== RPS24 Small ribosomal subunit protein eS24 in Homo sapiens (entries 1 to 290 of 1163) ==

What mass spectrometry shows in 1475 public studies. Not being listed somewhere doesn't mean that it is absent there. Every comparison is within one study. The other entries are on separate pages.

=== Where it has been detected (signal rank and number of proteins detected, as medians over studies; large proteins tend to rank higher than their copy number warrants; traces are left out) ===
HMy2.C1R cells	no. 77 of 7700 (1 study)
HCC1937 cells	no. 75 of 4100 (1 study)
iPSC-derived cardiomyocyte differentiation culture	no. 93 of 4400 (1 study)
RCC4 cells	no. 120 of 6300 (1 study)
iPSC-derived endothelial cells	no. 120 of 6700 (1 study)
adipose-derived stem cells	no. 84 of 3100 (1 study)
colon cancer cells	no. 130 of 6100 (1 study)
HEK293A cells	no. 120 of 4400 (1 study)
MDA-MB-415 cells	no. 110 of 4000 (1 study)
DAOY cells	no. 140 of 5900 (2 studies, 74 to 200)
EGI-1 cells	no. 140 of 5800 (1 study)
SK-N-BE(2)-C cells	no. 130 of 4700 (1 study)
HEK293 Flp-In cells	no. 180 of 8400 (1 study)
Flp-In 293 cells	no. 170 of 7700 (1 study)
differentiated neural progenitor cells	no. 180 of 5900 (1 study)
trophectoderm-like cells	no. 220 of 8600 (1 study)
A375R cells	no. 180 of 5600 (1 study)
nasal epithelium ALI culture (Homo sapiens with Severe acute respiratory syndrome coronavirus 2)	no. 160 of 4300 (1 study)
skin organoid epidermis	no. 210 of 7100 (1 study)
KM12 cells	no. 200 of 5500 (2 studies, 110 to 280)
CHME3 cells	no. 160 of 3800 (1 study)
Huh-7 Lunet cells	no. 140 of 2700 (1 study)
WM239A cells	no. 230 of 7200 (1 study)
nasal epithelium ALI culture	no. 180 of 4300 (1 study)
Panc 10.05 cells	no. 200 of 5500 (1 study)
H1792 cells	no. 160 of 2900 (1 study)
BT40 cells	no. 200 of 4600 (1 study)
iPSC-derived astrocytes	no. 250 of 6800 (4 studies, 200 to 1300)
olfactory neuroepithelial cells	no. 160 of 2900 (1 study)
MelJuSo cells	no. 220 of 5000 (2 studies, 52 to 380)
Ramos cells	no. 210 of 4500 (5 studies, 65 to 410)
metastatic pancreatic ductal adenocarcinoma tumor	no. 260 of 7000 (1 study)
glioma stem cells	no. 260 of 7000 (3 studies, 200 to 360)
LNCaP AI cells	no. 260 of 6700 (1 study)
SK-MEL-147 cells	no. 290 of 8000 (1 study)
Huh7 cells (Homo sapiens with Zika virus)	no. 140 of 1800 (1 study)
bone marrow mesenchymal progenitor cells	no. 190 of 3500 (1 study)
HT-1080 cells	no. 230 of 5000 (5 studies, 130 to 800)
intermediate monocytes	no. 210 of 4100 (1 study)
T-REx-293 cells	no. 280 of 7100 (2 studies, 170 to 390)
Huh7 cells (Homo sapiens with Dengue virus)	no. 150 of 1800 (1 study)
endothelial colony forming cells	no. 320 of 8300 (1 study)
luminal progenitor cells	no. 270 of 5800 (1 study)
BLM cells	no. 310 of 7700 (1 study)
OCI cells	no. 190 of 2900 (1 study)
H1299 cells	no. 310 of 7300 (3 studies, 180 to 710)
low-grade serous ovarian cancer cells	no. 220 of 3400 (1 study)
bone marrow mesenchymal stem cells	no. 240 of 4000 (3 studies, 190 to 790)
SCC-25 cells	no. 220 of 3300 (1 study)
induced pluripotent stem cells	no. 330 of 7200 (19 studies, middle half 250 to 890)
LP-1 cells	no. 350 of 8100 (1 study)
Ishikawa cells	no. 290 of 5400 (2 studies, 170 to 410)
HMEC-1 cells	no. 230 of 3300 (1 study)
OV81.2 cells	no. 340 of 7200 (1 study)
amniotic fluid cells	no. 210 of 2700 (1 study)
HT-29 cells	no. 340 of 7100 (6 studies, 26 to 1800)
epidermis of skin equivalent	no. 240 of 3700 (1 study)
ChiPS4 cells	no. 250 of 3900 (1 study)
MOLM-13 cells	no. 310 of 5800 (3 studies, 280 to 1100)
OPM-2 cells	no. 370 of 8100 (1 study)
hematopoietic stem cells	no. 240 of 3500 (1 study)
Huh7 cells (Homo sapiens with Poliovirus)	no. 170 of 1800 (1 study)
giant cell tumor of bone cells	no. 350 of 7000 (1 study)
tonsil	no. 300 of 5000 (1 study)
BE(2)-C cells	no. 310 of 5400 (2 studies, 260 to 370)
SW1990 cells	no. 360 of 7000 (1 study)
MV4-11 cells	no. 340 of 6300 (6 studies, 130 to 820)
AC16 cells	no. 350 of 6500 (2 studies, 210 to 480)
SK-MEL-239 cells	no. 300 of 4700 (1 study)
exocrine pancreas	no. 330 of 5800 (2 studies, 320 to 340)
H9 embryonic stem cells	no. 290 of 4600 (1 study)
iPSC-derived midbrain progenitor cells	no. 360 of 6700 (1 study)
AMO-1 cells	no. 280 of 3900 (2 studies, 280 to 290)
iPSC-derived neurons	no. 370 of 6800 (6 studies, 100 to 870)
T47D cells	no. 300 of 4300 (8 studies, middle half 190 to 770)
HPNE cells	no. 320 of 4900 (1 study)
MAST109 cells	no. 430 of 8700 (1 study)
MD55A3 cells	no. 410 of 7700 (1 study)
bone marrow reticulocytes	no. 190 of 1700 (1 study)
coronary artery endothelial cells	no. 290 of 3900 (4 studies, 160 to 1800)
imBMEP-A cells	no. 280 of 3500 (1 study)
RD cells	no. 410 of 7700 (2 studies, 330 to 500)
kidney endothelial cells	no. 430 of 8500 (1 study)
mesangial cells	no. 390 of 6800 (1 study)
HSC-6 cells	no. 270 of 3200 (1 study)
osteosarcoma cells	no. 400 of 7100 (1 study)
embryonic stem cells	no. 410 of 7100 (6 studies, 220 to 1100)
jejunal enteroids	no. 400 of 6700 (1 study)
SiHa cells (Homo sapiens with Human papillomavirus type 16)	no. 300 of 3900 (1 study)
LS174T cells	no. 340 of 4700 (2 studies, 190 to 480)
neural progenitor cells	no. 420 of 7300 (3 studies, 300 to 1300)
cultured cancer cells	no. 450 of 8300 (1 study)
NCI-H660 cells	no. 480 of 9500 (1 study)
MM.1S cells	no. 370 of 5600 (8 studies, middle half 290 to 910)
lung adenocarcinoma cells	no. 380 of 5600 (3 studies, 280 to 660)
epithelial cells	no. 270 of 2900 (1 study)
QH cells	no. 300 of 3500 (1 study)
HUVEC	no. 390 of 6000 (7 studies, 110 to 840)
PC-3 and PC-3M cells	no. 260 of 2600 (1 study)
IMR-32 cells	no. 290 of 3200 (1 study)
Huh7 xenograft tumor (Homo sapiens with Mus musculus)	no. 340 of 4400 (1 study)
A375 cells	no. 390 of 5600 (16 studies, middle half 280 to 570)
KCNR cells	no. 480 of 8700 (1 study)
HMC3 cells	no. 470 of 8100 (2 studies, 110 to 830)
skin-derived mast cells	no. 340 of 4100 (1 study)
brain endothelial cells	no. 490 of 8500 (1 study)
SNU-387 cells	no. 420 of 6300 (2 studies, 300 to 540)
B-ALL cells	no. 230 of 1800 (1 study)
SK-HEP-1 cells	no. 330 of 3600 (1 study)
iPSC-derived cardioids	no. 370 of 4600 (1 study)
LN-18 cells	no. 260 of 2300 (1 study)
A549-ACE2 cells (Homo sapiens with Severe acute respiratory syndrome-related coronavirus)	no. 410 of 5700 (1 study)
OVCAR-8 cells	no. 420 of 6000 (3 studies, 140 to 1500)
BT-20 cells	no. 420 of 6000 (2 studies, 65 to 780)
OKF6/TERT1 cells	no. 350 of 4100 (1 study)
Mast97 cells	no. 510 of 8700 (1 study)
A431 cells	no. 430 of 6200 (4 studies, 250 to 1600)
iPSC-derived cardiac cells	no. 460 of 6800 (1 study)
Jurkat cells	no. 390 of 5000 (20 studies, middle half 260 to 540)
lung endothelial cells	no. 510 of 8500 (1 study)
HepAD38 cells	no. 370 of 4400 (1 study)
pericytes	no. 450 of 6500 (1 study)
HGEK-16 gingival keratinocytes	no. 310 of 3100 (1 study)
C3A cells	no. 330 of 3400 (1 study)
low-grade serous ovarian carcinoma cell lines	no. 410 of 5500 (1 study)
Huh7 cells	no. 470 of 7000 (12 studies, middle half 300 to 740)
liver metastasis	no. 470 of 7000 (1 study)
Merkel cell carcinoma xenograft tumor (Homo sapiens with Mus musculus)	no. 580 of 11000 (1 study)
OE33 cells	no. 380 of 4600 (2 studies, 170 to 590)
SUP-T1 cells	no. 290 of 2700 (2 studies, 160 to 430)
stratum corneum	no. 340 of 3500 (1 study)
pluripotent stem cells	no. 430 of 5600 (1 study)
blood outgrowth endothelial cells	no. 520 of 8300 (1 study)
cardiac organoids	no. 410 of 5200 (2 studies, 290 to 540)
QBI-293 cells	no. 480 of 7000 (1 study)
fibroblasts (Homo sapiens with Murine respirovirus)	no. 490 of 7300 (1 study)
breast cell lines	no. 280 of 2300 (1 study)
NCI-H1975 cells	no. 430 of 5500 (2 studies, 360 to 490)
aortic endothelial cells	no. 450 of 6100 (2 studies, 320 to 590)
SEM cells	no. 520 of 8100 (1 study)
HEK293 cells	no. 430 of 5500 (52 studies, middle half 280 to 660)
HGEK-16 gingival keratinocytes (Homo sapiens with Aggregatibacter actinomycetemcomitans)	no. 340 of 3300 (1 study)
CuFi-5 cells	no. 360 of 3700 (1 study)
patient-derived glioblastoma cells	no. 380 of 4100 (1 study)
menstrual blood-derived mesenchymal stem cells	no. 220 of 1300 (1 study)
OVCAR-3 cells	no. 520 of 7300 (3 studies, 220 to 630)
dermal fibroblasts	no. 440 of 5300 (10 studies, middle half 380 to 720)
cerebral organoids	no. 440 of 5400 (9 studies, middle half 430 to 540)
circulating osteoprogenitor cells	no. 320 of 2900 (1 study)
HAP1 cells	no. 510 of 7000 (12 studies, middle half 230 to 590)
A549 cells (Homo sapiens with Influenza A virus)	no. 510 of 7100 (4 studies, 240 to 1000)
1321N1 cells	no. 640 of 11000 (1 study)
NT2 cells	no. 480 of 6100 (2 studies, 350 to 610)
mature monocyte-derived dendritic cells (Homo sapiens with human herpesvirus 1)	no. 380 of 3800 (1 study)
K562 cells	no. 480 of 5900 (23 studies, middle half 280 to 750)
blastocyst	no. 480 of 5800 (1 study)
induced hepatocytes	no. 480 of 5900 (1 study)
lymphoma cell lines	no. 600 of 9100 (1 study)
mature monocyte-derived dendritic cells (Homo sapiens with human herpesvirus 2)	no. 390 of 3800 (1 study)
SK-N-BE(2) cells	no. 510 of 6600 (2 studies, 490 to 530)
A549 cells (Homo sapiens with Simian adenovirus Y25 with Severe acute respiratory syndrome coronavirus 2)	no. 510 of 6400 (1 study)
HGEK-16 gingival keratinocytes (Homo sapiens with Aggregatibacter aphrophilus)	no. 360 of 3300 (1 study)
HEK293T cells	no. 460 of 5200 (47 studies, middle half 300 to 830)
osteoblasts	no. 540 of 7100 (1 study)
diffuse intrinsic pontine glioma cells	no. 330 of 2600 (1 study)
skin tumor	no. 380 of 3500 (2 studies, 220 to 540)
pancreas	no. 390 of 3600 (6 studies, 180 to 420)
H441 cells	no. 560 of 7600 (3 studies, 410 to 1100)
NT2-D1 cells	no. 450 of 4800 (1 study)
monocyte-derived mature dendritic cells (Homo sapiens with Human alphaherpesvirus 1)	no. 400 of 3900 (1 study)
SeAx cells	no. 380 of 3500 (1 study)
A549-ACE2 cells	no. 490 of 5700 (3 studies, 410 to 730)
HK-2 cells	no. 440 of 4600 (2 studies, 410 to 480)
liver endothelial cells	no. 600 of 8400 (1 study)
gastric cancer cell lines	no. 570 of 7500 (1 study)
OV231 cells	no. 560 of 7200 (1 study)
bronchial epithelial cells	no. 400 of 3700 (3 studies, 190 to 1500)
JHOC-5 cells	no. 550 of 6900 (2 studies, 190 to 910)
carotid atherosclerotic plaque	no. 440 of 4400 (1 study)
articular chondrocytes	no. 420 of 4000 (2 studies, 370 to 470)
cytotrophoblast progenitor cells	no. 360 of 2900 (1 study)
22Rv1 cells	no. 480 of 5100 (8 studies, middle half 380 to 650)
SW480 cells	no. 520 of 6100 (8 studies, middle half 400 to 1100)
hTERT RPE-1 cells	no. 590 of 7800 (2 studies, 200 to 980)
NCI-H2030 cells	no. 500 of 5600 (2 studies, 330 to 670)
A549 cells	no. 530 of 6200 (30 studies, middle half 330 to 980)
ACH-3P cells	no. 340 of 2600 (1 study)
U-87 MG cells	no. 480 of 5200 (4 studies, 240 to 1300)
astrocytes (Homo sapiens with Human immunodeficiency virus 1 with Severe acute respiratory syndrome coronavirus 2)	no. 500 of 5600 (1 study)
T cells	no. 420 of 3900 (6 studies, 100 to 880)
HepaRG cells	no. 320 of 2200 (3 studies, 280 to 580)
HaCaT cells (Homo sapiens with Human alphaherpesvirus 1)	no. 520 of 5800 (1 study)
BJ-5ta cells	no. 550 of 6400 (1 study)
SW620 cells	no. 410 of 3500 (5 studies, 230 to 500)
SW1463 cells	no. 640 of 8600 (1 study)
RPMI-8226 cells	no. 480 of 4900 (3 studies, 360 to 610)
cardiac endothelial cells	no. 630 of 8400 (1 study)
MOLT-16 cells	no. 400 of 3400 (1 study)
A549 cells (Homo sapiens with Severe acute respiratory syndrome coronavirus 2)	no. 440 of 4100 (4 studies, 310 to 580)
HFFF-TERT fibroblasts (Homo sapiens with human cytomegalovirus)	no. 520 of 5800 (1 study)
H4 cells	no. 500 of 5100 (1 study)
HUVEC-CS cells	no. 530 of 5900 (1 study)
PNT1A cells	no. 500 of 5300 (1 study)
293T cells (Homo sapiens with Severe acute respiratory syndrome coronavirus 2)	no. 600 of 7600 (1 study)
A549-ACE2 cells (Homo sapiens with Severe acute respiratory syndrome coronavirus 2)	no. 520 of 5700 (3 studies, 460 to 650)
SCaBER cells	no. 510 of 5400 (1 study)
liver sinusoidal endothelial cells	no. 580 of 6800 (1 study)
cultured breast cell line	no. 590 of 6900 (1 study)
RPE1 cells	no. 390 of 3000 (5 studies, 240 to 740)
SH-SY5Y cells	no. 600 of 7100 (16 studies, middle half 350 to 750)
cardiac microtissue	no. 410 of 3300 (1 study)
MRC-5 cells (Homo sapiens with Simian adenovirus Y25 with Severe acute respiratory syndrome coronavirus 2)	no. 550 of 5900 (1 study)
HGEK-16 gingival keratinocytes (Homo sapiens with Aggregatibacter aphrophilus with Aggregatibacter actinomycetemcomitans)	no. 410 of 3300 (1 study)
rectal cancer	no. 450 of 4000 (1 study)
esophageal epithelium	no. 360 of 2500 (1 study)
trophectoderm stem cells	no. 400 of 3000 (1 study)
SU-DIPGXIII cells	no. 370 of 2600 (1 study)
hCMEC/D3 cells	no. 540 of 5500 (2 studies, 470 to 610)
MOLT-4 cells	no. 540 of 5600 (2 studies, 380 to 700)
D283 Med cells	no. 710 of 9600 (1 study)
astrocytes (Homo sapiens with Severe acute respiratory syndrome coronavirus 2)	no. 540 of 5600 (1 study)
OSU-CLL cells	no. 210 of 840 (1 study)
dermal microvascular endothelial cells	no. 600 of 6700 (2 studies, 550 to 640)
pancreatic neuroendocrine neoplasm	no. 610 of 7000 (1 study)
NCI-H1650 cells	no. 420 of 3300 (1 study)
VL-17A cells	no. 570 of 6100 (1 study)
THP-1 cells (Homo sapiens with Semliki Forest virus)	no. 520 of 4900 (1 study)
umbilical vein endothelial cells	no. 470 of 4100 (6 studies, 100 to 820)
SaOS-2 cells	no. 540 of 5400 (2 studies, 470 to 610)
H4 neuroglioma cells	no. 430 of 3500 (1 study)
MIA PaCa-2 cells	no. 530 of 5100 (13 studies, middle half 360 to 630)
Calu-3 cells (Homo sapiens with Severe acute respiratory syndrome coronavirus 2)	no. 640 of 7400 (4 studies, 100 to 1100)
brain organoids (Homo sapiens with Oropouche virus)	no. 540 of 5200 (1 study)
lung microvascular endothelial cells	no. 510 of 4600 (1 study)
pericytes (Homo sapiens with Human immunodeficiency virus 1 with Severe acute respiratory syndrome coronavirus 2)	no. 610 of 6500 (1 study)
MEG-01 cells	no. 640 of 7300 (2 studies, 290 to 1000)
monocyte-derived mature dendritic cells (Homo sapiens with Human alphaherpesvirus 2)	no. 470 of 3900 (1 study)
N/TERT keratinocytes	no. 520 of 4700 (1 study)
DLD-1 cells	no. 470 of 3800 (9 studies, middle half 320 to 500)
mature monocyte-derived dendritic cells	no. 470 of 3800 (1 study)
PSN1 cells	no. 720 of 8900 (1 study)
HFF-1 cells (Homo sapiens with Human betaherpesvirus 5)	no. 540 of 5100 (1 study)
SK-MEL-28 cells	no. 640 of 7000 (2 studies, 420 to 860)
HL-60 cells	no. 520 of 4600 (6 studies, 160 to 1000)
iPSC-derived podocytes	no. 450 of 3400 (1 study)
enteroids	no. 610 of 6300 (1 study)
HEL92.1.7 cells	no. 590 of 5800 (1 study)
A549-hACE2 cells (Homo sapiens with Severe acute respiratory syndrome coronavirus 2)	no. 630 of 6700 (1 study)
myotubes	no. 390 of 2500 (3 studies, 190 to 690)
EBC-1 cells	no. 650 of 7100 (1 study)
HepG2 cells	no. 590 of 5800 (21 studies, middle half 370 to 920)
CA1 region of hippocampus	no. 560 of 5300 (1 study)
HFF-1 cells	no. 530 of 4700 (4 studies, 300 to 560)
pancreatic tumor	no. 680 of 7600 (3 studies, 610 to 1600)
iPSC-derived dopaminergic neurons	no. 730 of 8800 (1 study)
LPS141 cells	no. 630 of 6600 (1 study)
LUHMES cells	no. 530 of 4700 (2 studies, 120 to 950)
HBEC3-KT cells	no. 530 of 4600 (1 study)
SK-MEL-2 cells	no. 630 of 6600 (1 study)
LS1034 cells	no. 690 of 7900 (1 study)
SNU-423 cells	no. 630 of 6600 (1 study)
fibroblasts	no. 590 of 5700 (6 studies, 200 to 1900)
brainstem organoids	no. 430 of 3000 (1 study)
monocyte-derived mature dendritic cells	no. 490 of 3900 (1 study)
LM3 cells	no. 570 of 5300 (1 study)
SK-N-BE(2) cells (Homo sapiens with Human alphaherpesvirus 3)	no. 590 of 5600 (1 study)
MRC-5 cells	no. 470 of 3500 (3 studies, 180 to 660)
MCF7 cells	no. 510 of 4200 (36 studies, middle half 310 to 800)
CCRF-CEM cells	no. 480 of 3600 (1 study)
293T cells	no. 580 of 5400 (2 studies, 420 to 740)
Panc-1 cells	no. 590 of 5600 (8 studies, middle half 420 to 760)
oral squamous cell carcinoma	no. 540 of 4600 (1 study)
Calu-3 cells	no. 690 of 7400 (2 studies, 180 to 1200)
cholangiocytes	no. 690 of 7500 (1 study)
gingival fibroblasts (Homo sapiens with Human alphaherpesvirus 1)	no. 580 of 5200 (1 study)
A549-hACE2 cells	no. 660 of 6700 (1 study)
H1975 cells	no. 440 of 3000 (1 study)
colorectal cancer organoids	no. 630 of 6200 (3 studies, 290 to 1100)
ARPE-19 cells	no. 650 of 6600 (2 studies, 620 to 680)
SQ20B cells	no. 460 of 3200 (1 study)
THP-1 cells	no. 560 of 4800 (17 studies, middle half 370 to 700)
MO3.13 cells	no. 360 of 2000 (3 studies, 280 to 870)
HEL cells	no. 600 of 5500 (1 study)
cardiac fibroblasts	no. 460 of 3200 (2 studies, 340 to 580)
MKL-1 cells (Homo sapiens with Merkel cell polyomavirus)	no. 510 of 3900 (1 study)
Caki-1 cells	no. 380 of 2200 (3 studies, 220 to 450)
T2 cells	no. 560 of 4700 (1 study)
KGN cells	no. 520 of 4100 (3 studies, 460 to 910)
lymph node	no. 370 of 2000 (1 study)
786-O cells	no. 330 of 1600 (3 studies, 150 to 470)